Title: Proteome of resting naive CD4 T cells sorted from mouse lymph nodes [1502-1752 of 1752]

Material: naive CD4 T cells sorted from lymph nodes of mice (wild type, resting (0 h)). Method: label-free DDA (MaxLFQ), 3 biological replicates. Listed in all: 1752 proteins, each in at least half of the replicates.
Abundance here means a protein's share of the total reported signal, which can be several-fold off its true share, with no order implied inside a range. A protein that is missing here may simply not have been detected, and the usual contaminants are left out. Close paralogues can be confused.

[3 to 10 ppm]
gene_name	protein_name
Acad9	Complex I assembly factor ACAD9, mitochondrial
Aco1	Cytoplasmic aconitate hydratase
Afg3l2	Mitochondrial inner membrane m-AAA protease component AFG3L2
Alg2	Alpha-1,3/1,6-mannosyltransferase ALG2
Ap2b1	AP-2 complex subunit beta
Ap3d1	AP-3 complex subunit delta-1
Arfgap2	ADP-ribosylation factor GTPase-activating protein 2
Arhgap17	Rho GTPase-activating protein 17
Arhgef2	Rho guanine nucleotide exchange factor 2
Arl1	ADP-ribosylation factor-like protein 1
Atl3	Atlastin-3
Atxn2l	Ataxin-2-like protein
Bag5	BAG family molecular chaperone regulator 5
Bop1	Ribosome biogenesis protein BOP1
Cblb	E3 ubiquitin-protein ligase CBL-B
Cd2ap	CD2-associated protein
Cd4	T-cell surface glycoprotein CD4
Cd48	CD48 antigen
Cdk11b	Cyclin-dependent kinase 11B
Cdk7	Cyclin-dependent kinase 7
Cdkn2aip	CDKN2A-interacting protein
Cebpz	CCAAT/enhancer-binding protein zeta
Clpp	ATP-dependent Clp protease proteolytic subunit, mitochondrial
Cops5	COP9 signalosome complex subunit 5
Cpsf4	Cleavage and polyadenylation specificity factor subunit 4
Crot	Peroxisomal carnitine O-octanoyltransferase
Csnk1a1	Casein kinase I isoform alpha
Cstf1	Cleavage stimulation factor subunit 1
Ctdp1	RNA polymerase II subunit A C-terminal domain phosphatase
Cul5	Cullin-5
Cwc22	Pre-mRNA-splicing factor CWC22 homolog
Cwc27	Spliceosome-associated protein CWC27 homolog
Cyb5b	Cytochrome b5 type B
Cyth1	Cytohesin-1
Dbr1	Lariat debranching enzyme
Dbt	Lipoamide acyltransferase component of branched-chain alpha-keto acid dehydrogenase complex, mitochondrial
Ddx27	Probable ATP-dependent RNA helicase DDX27
Dnajb11	DnaJ homolog subfamily B member 11
Dnajc3	DnaJ homolog subfamily C member 3
Dnttip2	Deoxynucleotidyltransferase terminal-interacting protein 2
Drap1	Dr1-associated corepressor
Drg2	Developmentally-regulated GTP-binding protein 2
Ebna1bp2	Probable rRNA-processing protein EBP2
Eif5b	Eukaryotic translation initiation factor 5B
Elac2	Zinc phosphodiesterase ELAC protein 2
Emd	Emerin
Emg1	Ribosomal RNA small subunit methyltransferase NEP1
Eml4	Echinoderm microtubule-associated protein-like 4
Enoph1	Enolase-phosphatase E1
Eps15	Epidermal growth factor receptor substrate 15
Eps15l1	Epidermal growth factor receptor substrate 15-like 1
Exosc10	Exosome complex component 10
Fadd	FAS-associated death domain protein
Fam162a	Protein FAM162A
Fdxr	NADPH:adrenodoxin oxidoreductase, mitochondrial
Fkbp15	FK506-binding protein 15
Flii	Protein flightless-1 homolog
Ftsj3	pre-rRNA 2'-O-ribose RNA methyltransferase FTSJ3
G3bp2	Ras GTPase-activating protein-binding protein 2
Gatad2b	Transcriptional repressor p66-beta
Gfm1	Elongation factor G, mitochondrial
Gimap1	GTPase IMAP family member 1
Gnas	Guanine nucleotide-binding protein G(s) subunit alpha isoforms short
Gtf2f1	General transcription factor IIF subunit 1
Guk1	Guanylate kinase
Hdlbp	Vigilin
Hibadh	3-hydroxyisobutyrate dehydrogenase, mitochondrial
Hspa14	Heat shock 70 kDa protein 14
Iah1	Isoamyl acetate-hydrolyzing esterase 1 homolog
Idi1	Isopentenyl-diphosphate Delta-isomerase 1
Ikbkb	Inhibitor of nuclear factor kappa-B kinase subunit beta
Ikbkg	NF-kappa-B essential modulator
Ilk	Scaffold protein ILK
Itpr3/Itpr1	Inositol 1,4,5-trisphosphate-gated calcium channel ITPR3
Jak1	Tyrosine-protein kinase JAK1
Kat7	Histone acetyltransferase KAT7
Kif2a	Kinesin-like protein KIF2A
Lactb	Serine beta-lactamase-like protein LACTB, mitochondrial
Lancl1	Glutathione S-transferase LANCL1
Lgalsl	Galectin-related protein
Lrch4	Leucine-rich repeat and calponin homology domain-containing protein 4
Lyar	Cell growth-regulating nucleolar protein
Macf1	Microtubule-actin cross-linking factor 1, isoforms 1/2/3/4
Madd	MAP kinase-activating death domain protein
Map2k3/Map2k6	Dual specificity mitogen-activated protein kinase kinase 3
Mdn1	Midasin
Memo1	Protein MEMO1
Mphosph10	U3 small nucleolar ribonucleoprotein protein MPP10
Mpst	3-mercaptopyruvate sulfurtransferase
Myo18a	Unconventional myosin-XVIIIa
Nat2	Arylamine N-acetyltransferase 2
Naxe	NAD(P)H-hydrate epimerase
Ndufb5	NADH dehydrogenase [ubiquinone] 1 beta subcomplex subunit 5, mitochondrial
Ndufb7	NADH dehydrogenase [ubiquinone] 1 beta subcomplex subunit 7
Ndufs8	NADH dehydrogenase [ubiquinone] iron-sulfur protein 8, mitochondrial
Nelfb	Negative elongation factor B
Nfkb2	Nuclear factor NF-kappa-B p100 subunit
Nfs1	Cysteine desulfurase
Nipbl	Nipped-B-like protein
Nipsnap3b	Protein NipSnap homolog 3B
Nop16	Nucleolar protein 16
Nploc4	Nuclear protein localization protein 4 homolog
Nrbp1	Nuclear receptor-binding protein
Nt5c3b	7-methylguanosine phosphate-specific 5'-nucleotidase
Nub1	NEDD8 ultimate buster 1
Nudcd2	NudC domain-containing protein 2
Nup153	Nuclear pore complex protein Nup153
Nup214	Nuclear pore complex protein Nup214
Nup62	Nuclear pore glycoprotein p62
Ociad1	OCIA domain-containing protein 1
Osbpl8	Oxysterol-binding protein-related protein 8
Ostf1	Osteoclast-stimulating factor 1
Pacsin1	Protein kinase C and casein kinase substrate in neurons protein 1
Padi2	Protein-arginine deiminase type-2
Paf1	RNA polymerase II-associated factor 1 homolog
Parn	Poly(A)-specific ribonuclease PARN
Parvg	Gamma-parvin
Pcnp	PEST proteolytic signal-containing nuclear protein
Pdcd11	Protein RRP5 homolog
Pea15	Astrocytic phosphoprotein PEA-15
Pes1	Pescadillo homolog
Pik3cd	Phosphatidylinositol 4,5-bisphosphate 3-kinase catalytic subunit delta isoform
Pin1	Peptidyl-prolyl cis-trans isomerase NIMA-interacting 1
Pithd1	PITH domain-containing protein 1
Pmpcb	Mitochondrial-processing peptidase subunit beta
Polb	DNA polymerase beta
Polr2g	DNA-directed RNA polymerase II subunit RPB7
Por	NADPH--cytochrome P450 reductase
Ppif	Peptidyl-prolyl cis-trans isomerase F, mitochondrial
Ppig	Peptidyl-prolyl cis-trans isomerase G
Ppil2	RING-type E3 ubiquitin-protein ligase PPIL2
Ppil4	Peptidyl-prolyl cis-trans isomerase-like 4
Ppme1	Protein phosphatase methylesterase 1
Ppp1cb	Serine/threonine-protein phosphatase PP1-beta catalytic subunit
Ppp5c	Serine/threonine-protein phosphatase 5
Ppp6r3	Serine/threonine-protein phosphatase 6 regulatory subunit 3
Prpsap1	Phosphoribosyl pyrophosphate synthase-associated protein 1
Ptcd3	Small ribosomal subunit protein mS39
Pus1	Pseudouridylate synthase 1 homolog
Pus7	Pseudouridylate synthase 7 homolog
Rab5a	Ras-related protein Rab-5A
Rbbp5	Retinoblastoma-binding protein 5
Rbm22	Pre-mRNA-splicing factor RBM22
Rbm26	RNA-binding protein 26
Rcl1	RNA 3'-terminal phosphate cyclase-like protein
Ric8a	Chaperone Ric-8A
Rnf114	E3 ubiquitin-protein ligase RNF114
Rngtt	mRNA-capping enzyme
Rock1	Rho-associated protein kinase 1
Rpf2	Ribosome production factor 2 homolog
Rprd2	Regulation of nuclear pre-mRNA domain-containing protein 2
Rrp12	RRP12-like protein
Rrs1	Ribosome biogenesis regulatory protein homolog
Rsu1	Ras suppressor protein 1
RtcA	RNA 3'-terminal phosphate cyclase
Sacm1l	Phosphatidylinositol-3-phosphatase SAC1
Safb2	Scaffold attachment factor B2
Samm50	Sorting and assembly machinery component 50 homolog
Scamp2	Secretory carrier-associated membrane protein 2
Scamp3	Secretory carrier-associated membrane protein 3
Sec16a	Protein transport protein Sec16A
Sh3glb2/Sh3glb1	Endophilin-B2
Sms	Spermine synthase
Srp54	Signal recognition particle subunit SRP54
Thoc1	THO complex subunit 1
Timm17b	Mitochondrial import inner membrane translocase subunit Tim17-B
Tm9sf2	Transmembrane 9 superfamily member 2
Tomm22	Mitochondrial import receptor subunit TOM22 homolog
Tradd	Tumor necrosis factor receptor type 1-associated DEATH domain protein
Trim21	E3 ubiquitin-protein ligase TRIM21
Uba3	NEDD8-activating enzyme E1 catalytic subunit
Uba7	Ubiquitin-like modifier-activating enzyme 7
Ubap2l	Ubiquitin-associated protein 2-like
Ubqln1	Ubiquilin-1
Ubxn7	UBX domain-containing protein 7
Umps	Uridine 5'-monophosphate synthase
Unc13d	Protein unc-13 homolog D
Usp47	Ubiquitin carboxyl-terminal hydrolase 47
Utp15	U3 small nucleolar RNA-associated protein 15 homolog
Utp3	Something about silencing protein 10
Utp4	U3 small nucleolar RNA-associated protein 4 homolog
Utp6	U3 small nucleolar RNA-associated protein 6 homolog
Vps26b	Vacuolar protein sorting-associated protein 26B
Vps37b	Vacuolar protein sorting-associated protein 37B
Wdr18	WD repeat-containing protein 18
Wdr36	WD repeat domain 36
Wdr75	WD repeat-containing protein 75
Xab2	Pre-mRNA-splicing factor SYF1
Zc3h18	Zinc finger CCCH domain-containing protein 18
Zc3h4	Zinc finger CCCH domain-containing protein 4
Zcchc8	Zinc finger CCHC domain-containing protein 8
Zfr	Zinc finger RNA-binding protein
Zyx	Zyxin

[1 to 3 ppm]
gene_name	name
Ago1	Protein argonaute-1
Ap3b1	AP-3 complex subunit beta-1
Casp6	Caspase-6
Celf1	CUGBP Elav-like family member 1
Ckap5	Cytoskeleton-associated protein 5
Clic4	Chloride intracellular channel protein 4
Dhx38	Pre-mRNA-splicing factor ATP-dependent RNA helicase PRP16
Erbin	Erbin
Faf2	FAS-associated factor 2
Fmr1	Fragile X messenger ribonucleoprotein 1
Gmds	GDP-mannose 4,6 dehydratase
Gss	Glutathione synthetase
Hat1	Histone acetyltransferase type B catalytic subunit
Hmgcl	Hydroxymethylglutaryl-CoA lyase, mitochondrial
Hspbp1	Hsp70-binding protein 1
Isg15	Ubiquitin-like protein ISG15
Isg20l2	Interferon-stimulated 20 kDa exonuclease-like 2
Isyna1	Inositol-3-phosphate synthase 1
Kpna1/Kpna6	Importin subunit alpha-5
Lsm7	U6 snRNA-associated Sm-like protein LSm7
Mad1l1	Mitotic spindle assembly checkpoint protein MAD1
Map2k4	Dual specificity mitogen-activated protein kinase kinase 4
Mbd3	Methyl-CpG-binding domain protein 3
Mcts1/Mcts2	Malignant T-cell-amplified sequence 1
Mrpl46	Large ribosomal subunit protein mL46
Mtarc2	Mitochondrial amidoxime reducing component 2
Mvp	Major vault protein
Myo9b	Unconventional myosin-IXb
Naa40	N-alpha-acetyltransferase 40
Osgep	tRNA N6-adenosine threonylcarbamoyltransferase
Pcca	Propionyl-CoA carboxylase alpha chain, mitochondrial
Pdxk	Pyridoxal kinase
Pfdn5	Prefoldin subunit 5
Picalm	Phosphatidylinositol-binding clathrin assembly protein
Pno1	RNA-binding protein PNO1
Ppp2r5c	Serine/threonine-protein phosphatase 2A 56 kDa regulatory subunit gamma isoform
Prpf3	U4/U6 small nuclear ribonucleoprotein Prp3
Prrc1	Protein PRRC1
Ptrh2	Peptidyl-tRNA hydrolase 2, mitochondrial
Pum2	Pumilio homolog 2
Rab8b	Ras-related protein Rab-8B
Rps19bp1	Active regulator of SIRT1
Slc7a5	Large neutral amino acids transporter small subunit 1
Slfn5	Schlafen family member 5
Stat6	Signal transducer and transcription activator 6
Tnfaip8	Tumor necrosis factor alpha-induced protein 8
Trmt6	tRNA (adenine(58)-N(1))-methyltransferase non-catalytic subunit TRM6
Txndc5	Thioredoxin domain-containing protein 5
Uqcrfs1	Cytochrome b-c1 complex subunit Rieske, mitochondrial
Urb1	Nucleolar pre-ribosomal-associated protein 1
Utp14a	U3 small nucleolar RNA-associated protein 14 homolog A
Vta1	Vacuolar protein sorting-associated protein VTA1 homolog
Wtap	Pre-mRNA-splicing regulator WTAP
Znf622	Cytoplasmic 60S subunit biogenesis factor ZNF622

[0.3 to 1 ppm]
gene	description
Ctr9	RNA polymerase-associated protein CTR9 homolog
Nbea/Lrba	Neurobeachin
Srpra	Signal recognition particle receptor subunit alpha
Wdr37	WD repeat-containing protein 37